# UPF0728 protein C10orf53 (C10orf53) in Homo sapiens

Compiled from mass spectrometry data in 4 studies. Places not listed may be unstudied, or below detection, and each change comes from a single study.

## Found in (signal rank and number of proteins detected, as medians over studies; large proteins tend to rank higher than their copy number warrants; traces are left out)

* sperm | #2200 of 5000 (3 studies, 1500 to 2300)

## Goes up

* day 2 vs day 0 of neuronal differentiation, in H9 human embryonic stem cells differentiating into induced neurons by NGN2 induction: 1.5x (n=2)
* day 4 vs day 0 of neuronal differentiation, in H9 human embryonic stem cells differentiating into induced neurons by NGN2 induction: 1.9x (n=2)
* day 6 vs day 0 of neuronal differentiation, in H9 human embryonic stem cells differentiating into induced neurons by NGN2 induction: 2.7x (n=2)
* day 8 vs day 0 of neuronal differentiation, in H9 human embryonic stem cells differentiating into induced neurons by NGN2 induction: 2.5x (n=2); this study has 2 more such comparisons